# Protein changes after 48 hours of auxin-induced CTCF degradation in human SEM leukemia cells (1 to 340 of 1021)

Engineered SEM B-ALL cells carrying an auxin-inducible degron on both endogenous CTCF alleles were exposed to 500 µM auxin for 48 hours. They were compared with untreated cells of the same line. Auxin enables the plant F-box protein OsTIR1 to target the tagged CTCF for proteasomal degradation. CTCF binds insulator elements and organizes chromatin loops and topological domains.

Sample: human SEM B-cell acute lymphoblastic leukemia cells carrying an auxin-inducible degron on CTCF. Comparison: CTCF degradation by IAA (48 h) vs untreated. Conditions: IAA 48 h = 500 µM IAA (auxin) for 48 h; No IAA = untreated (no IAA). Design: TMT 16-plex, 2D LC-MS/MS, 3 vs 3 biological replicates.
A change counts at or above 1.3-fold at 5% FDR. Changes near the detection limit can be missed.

Of 8144 proteins compared, 533 were higher and 488 lower in “IAA 48 h” than in “No IAA”.

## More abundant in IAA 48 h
Zinc finger protein 185 (ZNF185) [O15231]: 3.9x, q=0.0003; NAD(P)H dehydrogenase [quinone] 1 (NQO1) [P15559]: 3.6x, q=0.0002; Arachidonate 5-lipoxygenase-activating protein (ALOX5AP) [P20292]: 3.6x, q=0.0005; Docking protein 2 (DOK2) [O60496]: 3.3x, q=0.0005; Forkhead box protein D2 (FOXD2) [O60548]: 3x, q=0.0005; Neutrophil cytosol factor 2 (NCF2) [P19878]: 3x, q=0.001; OCIA domain-containing protein 2 (OCIAD2) [Q56VL3]: 2.6x, q=0.01; Tyrosine-protein phosphatase non-receptor type substrate 1 (SIRPA) [P78324]: 2.5x, q=0.01; Guanine nucleotide-binding protein G(I)/G(S)/G(O) subunit gamma-11 (GNG11) [P61952]: 2.5x, q=0.0005; DnaJ homolog subfamily B member 2 (DNAJB2) [P25686]: 2.5x, q=0.0004; Sialic acid-binding Ig-like lectin 10 (SIGLEC10) [E9PL79]: 2.5x, q=0.0003; Golgi-associated plant pathogenesis-related protein 1 (GLIPR2) [Q9H4G4]: 2.4x, q=0.0002; Endoplasmic reticulum metallopeptidase 1 (ERMP1) [Q7Z2K6]: 2.4x, q=0.0004.
GDP-fucose protein O-fucosyltransferase 1 (POFUT1) [Q9H488]: 2.4x, q=0.01; Epoxide hydrolase 1 (EPHX1) [P07099]: 2.4x, q=0.0004; Transmembrane anterior posterior transformation protein 1 homolog (TAPT1) [Q6NXT6]: 2.4x, q=0.009; BAG family molecular chaperone regulator 3 (BAG3) [O95817]: 2.3x, q=0.0003; Guanylate-binding protein 2 (GBP2) [P32456]: 2.3x, q=0.001; R3H domain-containing protein 4 (R3HDM4) [Q96D70]: 2.3x, q=0.002; Heme oxygenase 1 (HMOX1) [P09601]: 2.2x, q=0.0002; Adhesion G protein-coupled receptor E2 (ADGRE2) [Q9UHX3]: 2.2x, q=8e-05; COMMD5_146078332_37aa: 2.2x, q=0.003; GTPase HRas (HRAS) [P01112]: 2.2x, q=0.01; ADP-ribosyl cyclase/cyclic ADP-ribose hydrolase 1 (CD38) [P28907]: 2.2x, q=0.006; von Willebrand factor A domain-containing protein 5A (VWA5A) [O00534]: 2.2x, q=0.002; CERS6_169312905_22aa: 2.2x, q=0.0002.
CDIPT_29874389_46aa: 2.1x, q=0.004; p180/ribosome receptor (RRBP1) [A7BI36]: 2.1x, q=0.0002; Ensconsin (MAP7) [Q14244]: 2.1x, q=0.0005; CNDP2_72167226_134aa: 2.1x, q=0.002; Stimulator of interferon genes protein (STING1) [Q86WV6]: 2.1x, q=0.003; CCNI_77996936_24aa: 2.1x, q=0.0005; Interferon regulatory factor 9 (IRF9) [Q00978]: 2.1x, q=0.0002; Scavenger receptor class F member 1 (SCARF1) [Q14162]: 2x, q=0.001; Rab-interacting lysosomal protein (RILP) [Q96NA2]: 2x, q=0.009; Long-chain fatty acid transport protein 2 (SLC27A2) [O14975]: 2x, q=0.01; Calpain-5 (CAPN5) [O15484]: 2x, q=0.001; Microtubule-associated protein tau (MAPT) [P10636]: 2x, q=0.002; GTPase IMAP family member 8 (GIMAP8) [Q8ND71]: 2x, q=0.03.
CDCA2_25316940_26aa: 2x, q=0.002; Fibronectin (FN1) [P02751]: 2x, q=0.03; Phosphatidate phosphatase LPIN1 (LPIN1) [Q14693]: 2x, q=0.0003; ATP-binding cassette sub-family B member 6 (ABCB6) [Q9NP58]: 2x, q=0.01; Apolipoprotein B receptor (APOBR) [Q0VD83]: 2x, q=0.0008; Mitogen-activated protein kinase-binding protein 1 (MAPKBP1) [O60336]: 2x, q=0.0002; CHPF2_150929859_761aa: 2x, q=0.003; Sulfotransferase 1A1 (SULT1A1) [P50225]: 1.9x, q=0.02; Microspherule protein 1 (MCRS1) [Q96EZ8]: 1.9x, q=0.01; 3'-5' exoribonuclease HELZ2 (HELZ2) [Q9BYK8]: 1.9x, q=0.004; Schlafen family member 5 (SLFN5) [Q08AF3]: 1.9x, q=0.007; Collagen alpha-1(I) chain (COL1A1) [P02452]: 1.9x, q=0.003; Bridging integrator 2 (BIN2) [Q9UBW5]: 1.9x, q=0.0007.
Monocyte to macrophage differentiation factor (MMD) [Q15546]: 1.9x, q=0.02; cDNA FLJ57891, highly similar to Tropomyosin beta chain (B4DTK3): 1.9x, q=0.004; Ras-related protein Rab-37 (RAB37) [Q96AX2]: 1.9x, q=0.002; Cysteine-rich protein 1 (CRIP1) [P50238]: 1.9x, q=0.003; P2Y purinoceptor 11 (P2RY11) [Q96G91]: 1.9x, q=0.002; Allergin-1 (MILR1) [Q7Z6M3]: 1.9x, q=0.0003; CGGBP1_88107240_22aa: 1.9x, q=0.002; Ras-related protein Rab-33B (RAB33B) [Q9H082]: 1.9x, q=0.0002; G-protein-signaling modulator 2 (GPSM2) [P81274]: 1.9x, q=0.004; Peroxisomal leader peptide-processing protease (TYSND1) [Q2T9J0]: 1.9x, q=0.004; Interferon-induced protein with tetratricopeptide repeats 2 (IFIT2) [P09913]: 1.9x, q=0.0008; COL27A1_116918031_34aa: 1.9x, q=0.002; Zinc finger protein 703 (ZNF703) [Q9H7S9]: 1.9x, q=0.004.
CD36_80253479_13aa: 1.9x, q=0.0005; Glycerol-3-phosphate acyltransferase 3 (GPAT3) [Q53EU6]: 1.9x, q=0.006; Phospholipase ABHD3 (ABHD3) [Q8WU67]: 1.9x, q=0.002; CDK2_56361840_47aa: 1.9x, q=0.02; CCNG1_162866262_114aa: 1.9x, q=0.006; G-protein coupled receptor 84 (GPR84) [Q9NQS5]: 1.9x, q=0.006; CDIP1_4564079_169aa: 1.9x, q=0.0007; Leucine-rich repeats and immunoglobulin-like domains protein 2 (LRIG2) [O94898]: 1.9x, q=0.02; U7 snRNA-associated Sm-like protein LSm11 (LSM11) [P83369]: 1.9x, q=0.0002; FYVE, RhoGEF and PH domain-containing protein 2 (FGD2) [Q7Z6J4]: 1.9x, q=0.02; LIM domain kinase 1 (LIMK1) [P53667]: 1.8x, q=0.0003; F-BAR domain only protein 2 (FCHO2) [Q0JRZ9]: 1.8x, q=0.007; Unconventional myosin-Ig (MYO1G) [B0I1T2]: 1.8x, q=0.0009.
ATP-binding cassette sub-family C member 5 (ABCC5) [O15440]: 1.8x, q=0.005; Spermatogenesis-associated protein 33 (SPATA33) [Q96N06]: 1.8x, q=0.01; UPF0729 protein C18orf32 (C18orf32) [Q8TCD1]: 1.8x, q=0.0006; Semaphorin-4A (SEMA4A) [Q9H3S1]: 1.8x, q=0.001; ERO1-like protein beta (ERO1B) [Q86YB8]: 1.8x, q=0.001; MOB kinase activator 3B (MOB3B) [Q86TA1]: 1.8x, q=0.0008; N-alpha-acetyltransferase 80 (NAA80) [Q93015]: 1.8x, q=0.02; CLIP3_36523650_575aa: 1.8x, q=0.003; Junctional adhesion molecule A (F11R) [Q9Y624]: 1.8x, q=0.0006; ATP-binding cassette sub-family D member 1 (ABCD1) [P33897]: 1.8x, q=0.0005; Integrin alpha-6 (ITGA6) [P23229]: 1.8x, q=0.02; Pirin (PIR) [O00625]: 1.8x, q=0.0001; KN motif and ankyrin repeat domain-containing protein 2 (KANK2) [Q63ZY3]: 1.8x, q=0.001.
Guanylate-binding protein 1 (GBP1) [P32455]: 1.8x, q=0.004; CDK16_47078210_548aa: 1.8x, q=0.0003; Proline-serine-threonine phosphatase-interacting protein 1 (PSTPIP1) [O43586]: 1.8x, q=0.003; Dystrophia myotonica WD repeat-containing protein (DMWD) [Q09019]: 1.8x, q=0.0006; Cell surface hyaluronidase CEMIP2 (CEMIP2) [Q9UHN6]: 1.8x, q=0.002; Signaling lymphocytic activation molecule (SLAMF1) [Q13291]: 1.8x, q=0.002; CKLF_66586572_17aa: 1.8x, q=0.0003; Adenosine deaminase 2 (ADA2) [Q9NZK5]: 1.8x, q=0.0007; CPEB4_173316105_18aa: 1.8x, q=0.001; Solute carrier family 26 member 6 (SLC26A6) [Q9BXS9]: 1.7x, q=0.0004; Afamin (AFM) [P43652]: 1.7x, q=0.007; Paralemmin-1 (PALM) [O75781]: 1.7x, q=0.01; Voltage-dependent L-type calcium channel subunit beta-3 (CACNB3) [P54284]: 1.7x, q=0.0003.
Lactadherin (MFGE8) [Q08431]: 1.7x, q=0.0003; CHMP2A_59066247_38aa: 1.7x, q=0.0002; CENPL_173793112_17aa: 1.7x, q=0.0003; ENDOV_78396018_71aa: 1.7x, q=0.0006; CENPO_25016366_151aa: 1.7x, q=0.002; Thioredoxin-interacting protein (TXNIP) [Q9H3M7]: 1.7x, q=0.006; MOB kinase activator 3A (MOB3A) [Q96BX8]: 1.7x, q=0.002; Transcription factor E3 (TFE3) [P19532]: 1.7x, q=0.0002; ABI gene family member 3 (ABI3) [Q9P2A4]: 1.7x, q=0.002; Chondroitin sulfate N-acetylgalactosaminyltransferase 2 (CSGALNACT2) [Q8N6G5]: 1.7x, q=0.0008; Chondroitin sulfate N-acetylgalactosaminyltransferase 1 (CSGALNACT1) [Q8TDX6]: 1.7x, q=0.0003; Protein FAM98C (FAM98C) [Q17RN3]: 1.7x, q=0.002; Atrial natriuretic peptide receptor 2 (NPR2) [P20594]: 1.7x, q=0.02.
Guanine nucleotide-binding protein subunit gamma (GNG2) [G3V3J9]: 1.7x, q=0.0008; Telomerase protein component 1 (TEP1) [Q99973]: 1.7x, q=0.002; Interferon-related developmental regulator 1 (IFRD1) [O00458]: 1.7x, q=0.0005; S-phase kinase-associated protein 1 (SKP1) [P63208]: 1.7x, q=0.0004; CNNM2_104678209_16aa: 1.7x, q=0.0007; Tight junction protein 2 (TJP2) [Q9UDY2]: 1.7x, q=0.0004; Tudor and KH domain-containing protein (TDRKH) [Q9Y2W6]: 1.7x, q=0.0003; B-cell antigen receptor complex-associated protein beta chain (CD79B) [P40259]: 1.7x, q=0.003; CDK11A_1677193_42aa: 1.7x, q=0.002; Zinc finger protein 506 (ZNF506) [Q5JVG8]: 1.7x, q=0.02; Smoothelin (SMTN) [P53814]: 1.7x, q=0.0002; CMAS_22199202_59aa: 1.7x, q=0.003; cDNA FLJ55728, highly similar to ADP-ribosylation factor GTPase-activating protein 3 (B7Z4Q0): 1.7x, q=0.002.
Phosphatidate phosphatase LPIN2 (LPIN2) [Q92539]: 1.7x, q=0.0006; 1-phosphatidylinositol 4,5-bisphosphate phosphodiesterase delta-3 (PLCD3) [Q8N3E9]: 1.7x, q=0.003; ADP-ribosylation factor GTPase-activating protein 3 (ARFGAP3) [Q9NP61]: 1.7x, q=0.002; Perilipin-3 (PLIN3) [O60664]: 1.7x, q=0.0009; Integrin beta-7 (ITGB7) [P26010]: 1.6x, q=0.01; Plectin (PLEC) [Q15149]: 1.6x, q=0.0003; Lambda-crystallin homolog (CRYL1) [Q9Y2S2]: 1.6x, q=0.002; Raftlin (RFTN1) [Q14699]: 1.6x, q=0.0004; Kelch-like protein 22 (KLHL22) [Q53GT1]: 1.6x, q=0.001; Cytohesin-3 (CYTH3) [O43739]: 1.6x, q=0.02; Interferon regulatory factor 7 (IRF7) [Q92985]: 1.6x, q=0.005; cDNA FLJ55010, moderately similar to Smoothelin (B4E0L3): 1.6x, q=0.0003; Protein yippee-like 3 (YPEL3) [P61236]: 1.6x, q=0.0009.
Peroxisomal membrane protein 4 (PXMP4) [Q9Y6I8]: 1.6x, q=0.02; Putative ankyrin repeat domain-containing protein 20A12 pseudogene (ANKRD20A12P) [Q8NF67]: 1.6x, q=0.02; GATOR1 complex protein NPRL3 (NPRL3) [Q12980]: 1.6x, q=0.02; Tumor necrosis factor alpha-induced protein 2 (TNFAIP2) [Q03169]: 1.6x, q=0.03; Envoplakin (EVPL) [Q92817]: 1.6x, q=0.04; PDZ and LIM domain protein 2 (PDLIM2) [Q96JY6]: 1.6x, q=0.03; Interleukin-17 receptor A (IL17RA) [Q96F46]: 1.6x, q=0.003; Interferon-stimulated gene 20 kDa protein (ISG20) [Q96AZ6]: 1.6x, q=0.01; Bcl-2-modifying factor (BMF) [Q96LC9]: 1.6x, q=0.002; Protein PIMREG (PIMREG) [Q9BSJ6]: 1.6x, q=0.0003; Zinc finger protein 385A (ZNF385A) [Q96PM9]: 1.6x, q=0.002; Mothers against decapentaplegic homolog 3 (SMAD3) [P84022]: 1.6x, q=0.003; UMP-CMP kinase 2, mitochondrial (CMPK2) [Q5EBM0]: 1.6x, q=0.002.
Gelsolin (GSN) [P06396]: 1.6x, q=0.002; Plasma membrane calcium-transporting ATPase 3 (ATP2B3) [Q16720]: 1.6x, q=0.0004; CHRM3_239792639_61aa: 1.6x, q=0.007; CNIH2_66045701_49aa: 1.6x, q=0.0009; CCSER2_86184739_24aa: 1.6x, q=0.003; Large ribosomal subunit protein uL4m (MRPL4) [Q9BYD3]: 1.6x, q=0.02; Sestrin-2 (SESN2) [P58004]: 1.6x, q=0.002; UDP-glucuronosyltransferase 3A2 (UGT3A2) [Q3SY77]: 1.6x, q=0.03; Sestrin-1 (SESN1) [Q9Y6P5]: 1.6x, q=0.006; CNKSR3_154831451_623aa: 1.6x, q=0.0009; Interferon-induced 35 kDa protein (IFI35) [P80217]: 1.6x, q=0.0002; Phosphoinositide 3-kinase regulatory subunit 6 (PIK3R6) [Q5UE93]: 1.6x, q=0.001; Tyrosine-protein kinase JAK3 (JAK3) [P52333]: 1.6x, q=0.001.
Cell adhesion molecule 4 (CADM4) [Q8NFZ8]: 1.6x, q=0.05.

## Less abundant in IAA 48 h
Threonylcarbamoyladenosine tRNA methylthiotransferase (CDKAL1) [Q5VV42]: 4.5x, q=4e-06; Transcriptional repressor CTCF (CTCF) [P49711]: 4.3x, q=0.0005; DNA annealing helicase and endonuclease ZRANB3 (ZRANB3) [Q5FWF4]: 3.8x, q=0.0005; Fibrillin-2 (FBN2) [P35556]: 3.3x, q=0.0006; Protein FAM117B (FAM117B) [Q6P1L5]: 3x, q=5e-05; Rho GTPase-activating protein 15 (ARHGAP15) [Q53QZ3]: 2.8x, q=3e-05; Histone-lysine N-methyltransferase SMYD3 (SMYD3) [Q9H7B4]: 2.8x, q=0.0001; Adhesion G protein-coupled receptor L3 (ADGRL3) [Q9HAR2]: 2.7x, q=8e-05; Ubiquitin-conjugating enzyme E2 E2 (UBE2E2) [Q96LR5]: 2.7x, q=0.0008; Protein diaphanous homolog 3 (DIAPH3) [Q9NSV4]: 2.4x, q=3e-05; Hepatocyte nuclear factor 4-gamma (HNF4G) [Q14541]: 2.4x, q=0.0003; Cationic amino acid transporter 2 (SLC7A2) [P52569]: 2.4x, q=0.0001; Potassium voltage-gated channel subfamily KQT member 5 (KCNQ5) [Q9NR82]: 2.4x, q=8e-05; Sodium-coupled neutral amino acid transporter 5 (SLC38A5) [Q8WUX1]: 2.3x, q=0.0006; Amyloid-beta precursor protein (APP) [P05067]: 2.2x, q=0.0004; Hepatocyte nuclear factor 4-alpha (HNF4A) [P41235]: 2.2x, q=0.0005; Calmodulin-lysine N-methyltransferase (CAMKMT) [Q7Z624]: 2.2x, q=0.0002; Rab GTPase-activating protein 1-like (RABGAP1L) [Q5R372]: 2.2x, q=0.0005; Roundabout homolog 2 (ROBO2) [Q9HCK4]: 2.2x, q=0.0002; Partitioning defective 3 homolog (PARD3) [Q8TEW0]: 2.2x, q=7e-05; Cotranscriptional regulator ARB2A (ARB2A) [Q8WUF8]: 2.2x, q=0.0003; Lysine-specific demethylase 4C (KDM4C) [Q9H3R0]: 2.1x, q=0.0002; Kalirin (KALRN) [O60229]: 2.1x, q=8e-05; PH domain-containing protein (Q59EM2): 2.1x, q=0.0005; Receptor-type tyrosine-protein phosphatase gamma (PTPRG) [P23470]: 2.1x, q=0.0005; Coiled-coil domain-containing protein 91 (CCDC91) [Q7Z6B0]: 2x, q=0.0002; Tyrosine-protein phosphatase non-receptor type 14 (PTPN14) [Q15678]: 2x, q=0.002; Formylglycine-generating enzyme (SUMF1) [Q8NBK3]: 2x, q=0.0004; Serine/Arginine-related protein 53 (RSRC1) [Q96IZ7]: 2x, q=0.003; Roundabout homolog 1 (ROBO1) [Q9Y6N7]: 2x, q=0.0003.
Intermembrane lipid transfer protein VPS13B (VPS13B) [Q7Z7G8]: 2x, q=0.0002; Protein diaphanous homolog 2 (DIAPH2) [O60879]: 2x, q=0.0001; PDZ and LIM domain protein 5 (PDLIM5) [Q96HC4]: 2x, q=0.0005; Methionine aminopeptidase 1 (METAP1) [P53582]: 2x, q=0.0002; WD repeat-containing protein 70 (WDR70) [Q9NW82]: 1.9x, q=8e-05; Elongator complex protein 4 (ELP4) [Q96EB1]: 1.9x, q=8e-05; Calcium/calmodulin-dependent protein kinase type IV (CAMK4) [Q16566]: 1.9x, q=0.0004; DNA repair-scaffolding protein (SPIDR) [Q14159]: 1.9x, q=0.0002; Reduced folate transporter (SLC19A1) [P41440]: 1.9x, q=0.0002; PRKC apoptosis WT1 regulator protein (PAWR) [Q96IZ0]: 1.9x, q=0.0002; Thyrotropin-releasing hormone-degrading ectoenzyme (TRHDE) [Q9UKU6]: 1.9x, q=0.002; CD109 antigen (CD109) [Q6YHK3]: 1.8x, q=0.0004; SKI family transcriptional corepressor 2 (SKOR2) [Q2VWA4]: 1.8x, q=0.01; DNA repair protein XRCC4 (XRCC4) [Q13426]: 1.8x, q=0.0002; Bifunctional 3'-5' exonuclease/ATP-dependent helicase WRN (WRN) [Q14191]: 1.8x, q=0.0002; Mitochondrial peptide methionine sulfoxide reductase (MSRA) [Q9UJ68]: 1.8x, q=0.0007; Glutamate receptor-interacting protein 1 (GRIP1) [Q9Y3R0]: 1.8x, q=0.0007; Mid1-interacting protein 1 (MID1IP1) [Q9NPA3]: 1.8x, q=0.0005; DNA excision repair protein ERCC-8 (ERCC8) [Q13216]: 1.8x, q=0.0008; Enigma homolog (Q59FC9): 1.8x, q=0.0006; PRELI domain-containing protein 1, mitochondrial (PRELID1) [Q9Y255]: 1.8x, q=0.0002; Influenza virus NS1A-binding protein (IVNS1ABP) [Q9Y6Y0]: 1.8x, q=0.0007; Lipoma-preferred partner (LPP) [Q93052]: 1.8x, q=0.0003; TBC1 domain family member 5 (TBC1D5) [Q92609]: 1.8x, q=0.0001; All trans-polyprenyl-diphosphate synthase PDSS2 (PDSS2) [Q86YH6]: 1.8x, q=0.0001; Exocyst complex component 4 (EXOC4) [Q96A65]: 1.8x, q=0.0002; B-cell scaffold protein with ankyrin repeats (BANK1) [Q8NDB2]: 1.8x, q=0.01; Similar to RP9 protein (LOC402478) [A0A090N8G7]: 1.8x, q=0.0009; Protein phosphatase 1L (PPM1L) [Q5SGD2]: 1.8x, q=0.0004; Protein phosphatase 1H (PPM1H) [Q9ULR3]: 1.8x, q=0.006.
APC membrane recruitment protein 1 (AMER1) [Q5JTC6]: 1.8x, q=0.0006; Utrophin (UTRN) [P46939]: 1.8x, q=0.0001; Transcription factor AP-4 (TFAP4) [Q01664]: 1.8x, q=0.0002; CD166 antigen (ALCAM) [Q13740]: 1.7x, q=0.001; Interleukin-7 receptor subunit alpha (IL7R) [P16871]: 1.7x, q=0.004; Pseudouridylate synthase TRUB2, mitochondrial (TRUB2) [O95900]: 1.7x, q=0.0005; tRNA (cytosine(72)-C(5))-methyltransferase NSUN6 (NSUN6) [Q8TEA1]: 1.7x, q=0.001; Frataxin, mitochondrial (FXN) [Q16595]: 1.7x, q=0.002; Mitochondrial mRNA pseudouridine synthase RPUSD3 (RPUSD3) [Q6P087]: 1.7x, q=0.0002; Cell division cycle-associated protein 7 (CDCA7) [Q9BWT1]: 1.7x, q=0.0009; BCL2/adenovirus E1B 19 kDa protein-interacting protein 3-like (BNIP3L) [O60238]: 1.7x, q=0.008; ANKLE1 protein (ANKLE1) [A0JLW0]: 1.7x, q=0.001; Membrane-associated guanylate kinase, WW and PDZ domain-containing protein 1 (MAGI1) [Q96QZ7]: 1.7x, q=0.0002; Lipopolysaccharide-responsive and beige-like anchor protein (LRBA) [P50851]: 1.7x, q=0.0004; Gephyrin (GPHN) [Q9NQX3]: 1.7x, q=0.0005; MIF4G domain-containing protein (MIF4GD) [A9UHW6]: 1.7x, q=0.002; Triple functional domain protein (TRIO) [O75962]: 1.7x, q=0.0002; Nucleolar protein 16 (NOP16) [Q9Y3C1]: 1.7x, q=0.0006; Ankyrin-2 (ANK2) [A0A5F9ZGY3]: 1.7x, q=0.0006; Acyl-CoA-binding domain-containing protein 6 (ACBD6) [Q9BR61]: 1.7x, q=0.0006; Phosphatase and actin regulator (PHACTR2) [J3KP75]: 1.7x, q=0.0005; Calcium/calmodulin-dependent protein kinase type 1D (CAMK1D) [Q8IU85]: 1.7x, q=0.002; Spliceosome-associated protein CWC27 homolog (CWC27) [Q6UX04]: 1.7x, q=0.0005; Elongation factor G, mitochondrial (GFM1) [Q96RP9]: 1.6x, q=0.0003; Probable ATP-dependent RNA helicase DDX10 (DDX10) [Q13206]: 1.6x, q=0.0002; Phenylalanine--tRNA ligase, mitochondrial (FARS2) [O95363]: 1.6x, q=0.002; 12S rRNA N(4)-cytidine methyltransferase METTL15 (METTL15) [A6NJ78]: 1.6x, q=0.005; Tudor domain-containing protein 3 (TDRD3) [Q9H7E2]: 1.6x, q=0.0003; Pyrroline-5-carboxylate reductase 1, mitochondrial (PYCR1) [P32322]: 1.6x, q=0.0007; ATP6V1D_67826414_24aa: 1.6x, q=0.0007.
Supervillin (SVIL) [O95425]: 1.6x, q=0.0003; Mitochondrial intermediate peptidase (MIPEP) [Q99797]: 1.6x, q=0.0003; Mitochondrial ribonuclease P catalytic subunit (PRORP) [O15091]: 1.6x, q=0.0003; Activating signal cointegrator 1 complex subunit 3 (ASCC3) [Q8N3C0]: 1.6x, q=0.0002; EH domain-binding protein 1 (EHBP1) [Q8NDI1]: 1.6x, q=0.0003; ESF1 homolog (ESF1) [Q9H501]: 1.6x, q=0.0005; Clustered mitochondria protein homolog (CLUH) [A0A494C0R8]: 1.6x, q=0.0004; Mastermind-like protein 3 (MAML3) [Q96JK9]: 1.6x, q=0.002; Inactive dipeptidyl peptidase 10 (DPP10) [Q8N608]: 1.6x, q=0.002; Monocarboxylate transporter 2 (SLC16A7) [O60669]: 1.6x, q=0.002; Putative coiled-coil-helix-coiled-coil-helix domain-containing protein CHCHD2P9, mitochondrial (CHCHD2P9) [Q5T1J5]: 1.6x, q=0.0002; G patch domain-containing protein 4 (GPATCH4) [Q5T3I0]: 1.6x, q=0.0006; NADH dehydrogenase [ubiquinone] 1 alpha subcomplex assembly factor 2 (NDUFAF2) [Q8N183]: 1.6x, q=0.0009; Exonuclease 1 (EXO1) [Q9UQ84]: 1.6x, q=0.0006; Centrosome and spindle pole-associated protein 1 (CSPP1) [Q1MSJ5]: 1.6x, q=0.0002; Lymphoid enhancer-binding factor 1 (LEF1) [Q9UJU2]: 1.6x, q=0.006; S-adenosyl-L-methionine-dependent tRNA 4-demethylwyosine synthase TYW1 (TYW1) [Q9NV66]: 1.6x, q=0.0003; Elongator complex protein 6 (ELP6) [Q0PNE2]: 1.6x, q=0.0002; Tetratricopeptide repeat protein 27 (TTC27) [Q6P3X3]: 1.6x, q=0.0003; ATP-dependent RNA helicase DHX30 (DHX30) [Q7L2E3]: 1.6x, q=0.0005; E3 ubiquitin-protein ligase UBR3 (UBR3) [Q6ZT12]: 1.6x, q=0.001; Pentatricopeptide repeat-containing protein 2, mitochondrial (PTCD2) [Q8WV60]: 1.6x, q=0.0003; Zinc finger protein 462 (ZNF462) [Q96JM2]: 1.6x, q=0.0006; DNA polymerase alpha catalytic subunit (POLA1) [P09884]: 1.6x, q=0.001; Neurobeachin (NBEA) [Q8NFP9]: 1.6x, q=0.0005; Rab9 effector protein with kelch motifs (RABEPK) [Q7Z6M1]: 1.6x, q=0.0005; Uracil-DNA glycosylase (UNG) [P13051]: 1.6x, q=0.005; rRNA N(6)-adenosine-methyltransferase METTL5 (METTL5) [Q9NRN9]: 1.6x, q=0.002; Serine/threonine-protein kinase Nek1 (NEK1) [Q96PY6]: 1.6x, q=0.0002; Succinate dehydrogenase assembly factor 3, mitochondrial (SDHAF3) [Q9NRP4]: 1.6x, q=0.0005.
Exostosin-2 (EXT2) [Q93063]: 1.6x, q=0.001; Transferrin receptor protein 1 (TFRC) [P02786]: 1.6x, q=0.001; Metal cation symporter ZIP14 (SLC39A14) [Q15043]: 1.6x, q=0.002; G1/S-specific cyclin-D3 (CCND3) [P30281]: 1.6x, q=0.03; Dystrophin (DMD) [P11532]: 1.6x, q=0.0003; mRNA-capping enzyme (RNGTT) [O60942]: 1.6x, q=0.0002; Activating signal cointegrator 1 complex subunit 2 (ASCC2) [Q9H1I8]: 1.6x, q=0.0002; Small ribosomal subunit protein eS27 (RPS27) [P42677]: 1.6x, q=0.004; ADP-ribosylation factor-like protein 15 (ARL15) [Q9NXU5]: 1.6x, q=0.001; Progesterone-induced-blocking factor 1 (PIBF1) [Q8WXW3]: 1.6x, q=0.0005; Rho GTPase-activating protein 10 (ARHGAP10) [A1A4S6]: 1.6x, q=0.0005; FAST kinase domain-containing protein 2, mitochondrial (FASTKD2) [Q9NYY8]: 1.5x, q=0.001; Propionyl-CoA carboxylase beta chain, mitochondrial (PCCB) [P05166]: 1.5x, q=0.002; Striatin-3 (STRN3) [Q13033]: 1.5x, q=0.03; Scavenger receptor class B member 1 (SCARB1) [Q8WTV0]: 1.5x, q=0.0008; Zinc finger protein 696 (ZNF696) [Q9H7X3]: 1.5x, q=0.001; Cyclin-dependent kinase 2-interacting protein (CINP) [Q9BW66]: 1.5x, q=0.0003; Tyrosine-protein kinase Fer (FER) [P16591]: 1.5x, q=0.001; Centlein (CNTLN) [Q9NXG0]: 1.5x, q=0.0006; Ubiquitin carboxyl-terminal hydrolase 27 (USP27X) [A6NNY8]: 1.5x, q=0.0005; Meiosis-specific nuclear structural protein 1 (MNS1) [Q8NEH6]: 1.5x, q=0.02; ATP synthase F(0) complex subunit g, mitochondrial (ATP5MG) [O75964]: 1.5x, q=0.01; Double-stranded RNA-binding protein Staufen homolog 2 (STAU2) [Q9NUL3]: 1.5x, q=0.0002; Small ribosomal subunit protein mS23 (MRPS23) [Q9Y3D9]: 1.5x, q=0.002; Zinc finger protein 407 (ZNF407) [Q9C0G0]: 1.5x, q=0.0003; Monofunctional C1-tetrahydrofolate synthase, mitochondrial (MTHFD1L) [Q6UB35]: 1.5x, q=0.0002; 2-(3-amino-3-carboxypropyl)histidine synthase subunit 2 (DPH2) [Q9BQC3]: 1.5x, q=0.01; Acyl-CoA 6-desaturase (FADS2) [O95864]: 1.5x, q=0.002; Ras GTPase-activating protein nGAP (RASAL2) [Q9UJF2]: 1.5x, q=0.0004; E3 ubiquitin-protein ligase DZIP3 (DZIP3) [Q86Y13]: 1.5x, q=0.0007.
Probable E3 ubiquitin-protein ligase HERC3 (HERC3) [Q15034]: 1.5x, q=0.001; 2-oxoisovalerate dehydrogenase subunit alpha, mitochondrial (BCKDHA) [P12694]: 1.5x, q=0.003; Voltage-dependent L-type calcium channel subunit beta-4 (CACNB4) [A0A1B0GTK1]: 1.5x, q=0.007; Sorting nexin-29 (SNX29) [Q8TEQ0]: 1.5x, q=0.002; Stearoyl-CoA desaturase (SCD) [O00767]: 1.5x, q=0.002; Cip1-interacting zinc finger protein (CIZ1) [Q9ULV3]: 1.5x, q=0.002; Inorganic pyrophosphatase 2, mitochondrial (PPA2) [Q9H2U2]: 1.5x, q=0.0005; Similar to RP9 protein (LOC392652) [A0A090N8Y9]: 1.5x, q=0.01; NBAS subunit of NRZ tethering complex (NBAS) [A2RRP1]: 1.5x, q=0.0003; Cell death regulator Aven (AVEN) [Q9NQS1]: 1.5x, q=0.0005; Leucine-rich repeat protein LRIG1 (LRIG1) [Q5XWD3]: 1.5x, q=0.005; Ran-specific GTPase-activating protein (RANBP1) [P43487]: 1.5x, q=0.007; tRNA (adenine(58)-N(1))-methyltransferase, mitochondrial (TRMT61B) [Q9BVS5]: 1.5x, q=0.0003; Alanine aminotransferase 2 (GPT2) [Q8TD30]: 1.5x, q=0.0007; Small ribosomal subunit protein uS2m (MRPS2) [Q9Y399]: 1.5x, q=0.003; Homeobox protein TGIF2 (TGIF2) [Q9GZN2]: 1.5x, q=0.0006; Cytoplasmic dynein 2 heavy chain 1 (DYNC2H1) [Q8NCM8]: 1.5x, q=0.003; SRA stem-loop-interacting RNA-binding protein, mitochondrial (SLIRP) [Q9GZT3]: 1.5x, q=0.001; 4-hydroxyphenylpyruvate dioxygenase-like protein (HPDL) [Q96IR7]: 1.5x, q=0.004; Exocyst complex component 2 (EXOC2) [Q96KP1]: 1.5x, q=0.0003.

CTCF itself is strongly decreased. Among the increases are several proteins more typical of myeloid cells, such as NCF2, SIRPA, ALOX5AP, SIGLEC10 and MYO1F, while nucleolar ribosome-biogenesis factors NOP14, NOL11 and MRTO4 fall modestly. The rise of NQO1 and HMOX1 could partly reflect a response to auxin itself, as no auxin-treated untagged control was included.